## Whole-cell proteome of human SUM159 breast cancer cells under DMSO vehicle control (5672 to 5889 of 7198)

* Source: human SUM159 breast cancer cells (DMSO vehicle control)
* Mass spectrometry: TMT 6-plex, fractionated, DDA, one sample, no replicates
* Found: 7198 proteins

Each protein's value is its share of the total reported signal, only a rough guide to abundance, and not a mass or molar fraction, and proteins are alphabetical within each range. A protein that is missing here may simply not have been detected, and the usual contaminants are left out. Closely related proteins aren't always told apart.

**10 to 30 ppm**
* Short-chain specific acyl-CoA dehydrogenase, mitochondrial (ACADS)
* Actin filament-associated protein 1-like 1 (AFAP1L1)
* tRNA (carboxymethyluridine(34)-5-O)-methyltransferase ALKBH8 (ALKBH8)
* Activating molecule in BECN1-regulated autophagy protein 1 (AMBRA1)
* Ankyrin repeat domain-containing protein 26 (ANKRD26)
* Ankyrin repeat and SAM domain-containing protein 6 (ANKS6)
* Apolipoprotein E (APOE)
* Rho GTPase-activating protein 11A (ARHGAP11A)
* Beclin 1-associated autophagy-related key regulator (ATG14)
* ATP synthase F(0) complex subunit C2, mitochondrial (ATP5MC2)
* V-type proton ATPase subunit F (ATP6V1F)
* Antizyme inhibitor 2 (AZIN2)
* Beta-1,4-galactosyltransferase 1 (B4GALT1)
* Branched-chain alpha-ketoacid dehydrogenase kinase (BCKDK)
* Biogenesis of lysosome-related organelles complex 1 subunit 3 (BLOC1S3)
* Serine/threonine-protein kinase B-raf (BRAF)
* Uncharacterized protein C14orf119 (C14orf119)
* Uncharacterized protein C1orf21 (C1orf21)
* CDK2-associated and cullin domain-containing protein 1 (CACUL1)
* Caspase recruitment domain-containing protein 6 (CARD6)
* Caspase-10 (CASP10)
* Caspase-6 (CASP6)
* Coiled-coil domain-containing protein 117 (CCDC117)
* Coiled-coil domain-containing protein 66 (CCDC66)
* Coiled-coil domain-containing protein 80 (CCDC80)
* Coiled-coil domain-containing protein 85B (CCDC85B)
* G1/S-specific cyclin-D1 (CCND1)
* CD276 antigen (CD276)
* Centromere protein N (CENPN)
* Cilia- and flagella-associated protein 97 (CFAP97)
* Small ribosomal subunit protein mS37 (CHCHD1)
* Charged multivesicular body protein 6 (CHMP6)
* Carbohydrate sulfotransferase 3 (CHST3)
* Battenin (CLN3)
* Protein cornichon homolog 4 (CNIH4)
* CCR4-NOT transcription complex subunit 6-like (CNOT6L)
* COMM domain-containing protein 5 (COMMD5)
* CREB-regulated transcription coactivator 1 (CRTC1)
* Ubiquitin carboxyl-terminal hydrolase CYLD (CYLD)
* CYFIP-related Rac1 interactor A (CYRIA)
* D-2-hydroxyglutarate dehydrogenase, mitochondrial (D2HGDH)
* Dephospho-CoA kinase domain-containing protein (DCAKD)
* Probable ATP-dependent RNA helicase DDX43 (DDX43)
* Probable ATP-dependent RNA helicase DDX60-like (DDX60L)
* Dehydrodolichyl diphosphate synthase complex subunit DHDDS (DHDDS)
* Probable ATP-dependent RNA helicase DHX40 (DHX40)
* Disks large homolog 4 (DLG4)
* DnaJ homolog subfamily B member 2 (DNAJB2)
* DnaJ homolog subfamily B member 5 (DNAJB5)
* Diphthine--ammonia ligase (DPH6)
* Kinetochore-associated protein DSN1 homolog (DSN1)
* D-aminoacyl-tRNA deacylase 2 (DTD2)
* Segment polarity protein dishevelled homolog DVL-3 (DVL3)
* Dynein light chain Tctex-type 1 (DYNLT1)
* Cytosolic endo-beta-N-acetylglucosaminidase (ENGASE)
* Enhancer of polycomb homolog 1 (EPC1)
* Exostosin-2 (EXT2)
* Protein FAM117B (FAM117B)
* Protein FAM83B (FAM83B)
* Fanconi anemia group E protein (FANCE)
* F-box DNA helicase 1 (FBH1)
* Forkhead box protein P1 (FOXP1)
* Polypeptide N-acetylgalactosaminyltransferase 18 (GALNT18)
* Guided entry of tail-anchored proteins factor 1 (GET1)
* Vesicle transport protein GOT1B (GOLT1B)
* Glycerol-3-phosphate acyltransferase 1, mitochondrial (GPAM)
* GPN-loop GTPase 3 (GPN3)
* Alanine aminotransferase 2 (GPT2)
* Histone H1.1 (H1-1)
* Haloacid dehalogenase-like hydrolase domain-containing protein 2 (HDHD2)
* HEAT repeat-containing protein 5A (HEATR5A)
* Protein HEG homolog 1 (HEG1)
* HLA class I histocompatibility antigen, alpha chain E (HLA-E)
* Histamine H1 receptor (HRH1)
* Homologous recombination OB-fold protein (HROB)
* Inactive hydroxysteroid dehydrogenase-like protein 1 (HSDL1)
* Basement membrane-specific heparan sulfate proteoglycan core protein (HSPG2)
* Checkpoint protein HUS1 (HUS1)
* Intraflagellar transport protein 172 homolog (IFT172)
* Intraflagellar transport protein 20 homolog (IFT20)
* Interleukin-1 receptor type 1 (IL1R1)
* Interleukin-32 (IL32)
* Inhibitor of growth protein (ING1)
* Inhibitor of growth protein 5 (ING5)
* SOSS complex subunit C (INIP)
* Type II inositol 3,4-bisphosphate 4-phosphatase (INPP4B)
* Type II inositol 1,4,5-trisphosphate 5-phosphatase (INPP5B)
* Integrator complex subunit 5 (INTS5)
* Iron-responsive element-binding protein 2 (IREB2)
* Insulin receptor substrate 1 (IRS1)
* T-cell immunomodulatory protein (ITFG1)
* KAT8 regulatory NSL complex subunit 1 (KANSL1)
* E3 ubiquitin-protein ligase KCMF1 (KCMF1)
* Kelch-like ECH-associated protein 1 (KEAP1)
* Kinesin-like protein KIF1C (KIF1C)
* Kinesin-like protein KIF21B (KIF21B)
* Kinesin-associated protein 3 (KIFAP3)
* Krueppel-like factor 16 (KLF16)
* KxDL motif-containing protein 1 (KXD1)
* Low-density lipoprotein receptor (LDLR)
* Lipoyl synthase, mitochondrial (LIAS)
* Leucine-rich repeat protein 1 (LRR1)
* Leucine-rich repeat-containing protein 42 (LRRC42)
* Membrane-associated guanylate kinase, WW and PDZ domain-containing protein 1 (MAGI1)
* Endoplasmic reticulum mannosyl-oligosaccharide 1,2-alpha-mannosidase (MAN1B1)
* Lysosomal alpha-mannosidase (MAN2B1)
* C-Jun-amino-terminal kinase-interacting protein 3 (MAPK8IP3)
* Microtubule-associated serine/threonine-protein kinase 4 (MAST4)
* Mediator of RNA polymerase II transcription subunit 28 (MED28)
* Alpha-1,6-mannosyl-glycoprotein 2-beta-N-acetylglucosaminyltransferase (MGAT2)
* Misshapen-like kinase 1 (MINK1)
* Protein AF-17 (MLLT6)
* Malonyl-CoA decarboxylase, mitochondrial (MLYCD)
* Methylmalonic aciduria and homocystinuria type D protein, mitochondrial (MMADHC)
* Mitochondrial pyruvate carrier 2 (MPC2)
* rRNA methyltransferase 2, mitochondrial (MRM2)
* Male-specific lethal 1 homolog (MSL1)
* Methenyltetrahydrofolate synthase domain-containing protein (MTHFSD)
* Myosin-6 (MYH6)
* Arylamine N-acetyltransferase 1 (NAT1)
* Protein NCBP2AS2 (NCBP2AS2)
* Natural cytotoxicity triggering receptor 3 ligand 1 (NCR3LG1)
* Nicastrin (NCSTN)
* Serine/threonine-protein kinase Nek1 (NEK1)
* Nucleoside diphosphate kinase (NME6)
* Oxysterols receptor LXR-beta (NR1H2)
* Nuclear receptor subfamily 2 group C member 2 (NR2C2)
* Neurogranin (NRGN)
* Non-structural maintenance of chromosomes element 4 homolog A (NSMCE4A)
* Nucleotide triphosphate diphosphatase NUDT15 (NUDT15)
* U8 snoRNA-decapping enzyme (NUDT16)
* 5-oxoprolinase (OPLAH)
* Presenilin-associated rhomboid-like protein, mitochondrial (PARL)
* Protein mono-ADP-ribosyltransferase PARP16 (PARP16)
* Probable proline--tRNA ligase, mitochondrial (PARS2)
* 3',5'-cyclic-AMP phosphodiesterase 4A (PDE4A)
* PDZ domain-containing protein 11 (PDZD11)
* PDZ domain-containing protein 2 (PDZD2)
* 6-phosphofructo-2-kinase/fructose-2,6-bisphosphatase 2 (PFKFB2)
* Phosphatidylinositol 4-kinase beta (PI4KB)
* GPI-anchor transamidase component PIGU (PIGU)
* Phosphatidylinositol 4,5-bisphosphate 3-kinase catalytic subunit alpha isoform (PIK3CA)
* cAMP-dependent protein kinase inhibitor (PKIB)
* Pleckstrin homology domain-containing family G member 2 (PLEKHG2)
* Protein phosphatase 1E (PPM1E)
* PH and SEC7 domain-containing protein 3 (PSD3)
* Phosphoserine phosphatase (PSPH)
* Receptor-type tyrosine-protein phosphatase epsilon (PTPRE)
* Ras-related protein Rab-33B (RAB33B)
* Putative RNA-binding protein 15B (RBM15B)
* Probable RNA-binding protein 23 (RBM23)
* Proto-oncogene c-Rel (REL)
* Reticulophagy regulator 3 (RETREG3)
* Man(5)GlcNAc(2)-PP-dolichol translocation protein RFT1 (RFT1)
* Synembryn-B (RIC8B)
* E3 ubiquitin-protein ligase RNF34 (RNF34)
* Inactive tyrosine-protein kinase transmembrane receptor ROR1 (ROR1)
* Retinitis pigmentosa 9 protein (RP9)
* Runt-related transcription factor 2 (RUNX2)
* Selenocysteine insertion sequence-binding protein 2 (SECISBP2)
* Sentrin-specific protease 2 (SENP2)
* SAGA-associated factor 29 (SGF29)
* Protein Shroom1 (SHROOM1)
* Serine/threonine-protein kinase SIK3 (SIK3)
* SIN3-HDAC complex-associated factor (SINHCAF)
* Long-chain fatty acid transport protein 1 (SLC27A1)
* Solute carrier family 35 member F6 (SLC35F6)
* Zinc transporter ZIP11 (SLC39A11)
* Sodium/myo-inositol cotransporter (SLC5A3)
* Sodium-dependent multivitamin transporter (SLC5A6)
* Mothers against decapentaplegic homolog 2 (SMAD2)
* N-lysine methyltransferase SMYD2 (SMYD2)
* Sorting nexin-16 (SNX16)
* Spermatogenesis-associated protein 13 (SPATA13)
* Protein phosphatase Slingshot homolog 3 (SSH3)
* Signal transducer and activator of transcription 2 (STAT2)
* Syntaxin-6 (STX6)
* Transcription elongation factor SPT4 (SUPT4H1)
* Sushi domain-containing protein 5 (SUSD5)
* TGF-beta-activated kinase 1 and MAP3K7-binding protein 2 (TAB2)
* Transcription initiation factor TFIID subunit 12 (TAF12)
* TATA box-binding protein-associated factor RNA polymerase I subunit C (TAF1C)
* TBC1 domain family member 10A (TBC1D10A)
* TBC1 domain family member 7 (TBC1D7)
* T-box transcription factor TBX3 (TBX3)
* T-complex protein 11-like protein 1 (TCP11L1)
* Tectonin beta-propeller repeat-containing protein 2 (TECPR2)
* Tissue factor pathway inhibitor 2 (TFPI2)
* TGF-beta receptor type-1 (TGFBR1)
* Thrombomodulin (THBD)
* Protein THEM6 (THEM6)
* Mitochondrial import inner membrane translocase subunit Tim17-A (TIMM17A)
* Metalloproteinase inhibitor 2 (TIMP2)
* Toll-like receptor 2 (TLR2)
* Transmembrane protein 181 (TMEM181)
* Transmembrane protein with metallophosphoesterase domain (TMPPE)
* Putative translationally-controlled tumor protein-like protein TPT1P8 (TPT1P8)
* Trafficking protein particle complex subunit 13 (TRAPPC13)
* Zinc finger protein RFP (TRIM27)
* Tetratricopeptide repeat protein 12 (TTC12)
* Tubulin--tyrosine ligase (TTL)
* tRNA wybutosine-synthesizing protein 3 homolog (TYW3)
* tRNA wybutosine-synthesizing protein 5 (TYW5)
* UbiA prenyltransferase domain-containing protein 1 (UBIAD1)
* Protein unc-119 homolog A (UNC119)
* Ubiquinol-cytochrome c reductase complex assembly factor 4 (UQCC4)
* Uroporphyrinogen-III synthase (UROS)
* UDP-glucuronic acid decarboxylase 1 (UXS1)
* Vesicle-associated membrane protein 4 (VAMP4)
* Vezatin (VEZT)
* Vesicle transport through interaction with t-SNAREs homolog 1A (VTI1A)
* Actin-binding protein WASF1 (WASF1)
* WD repeat-containing protein 55 (WDR55)
* Zinc finger and BTB domain-containing protein 38 (ZBTB38)
* Zinc finger CCCH domain-containing protein 10 (ZC3H10)
* Zinc finger protein 143 (ZNF143)
* Zinc finger protein OZF (ZNF146)
* ZZ-type zinc finger-containing protein 3 (ZZZ3)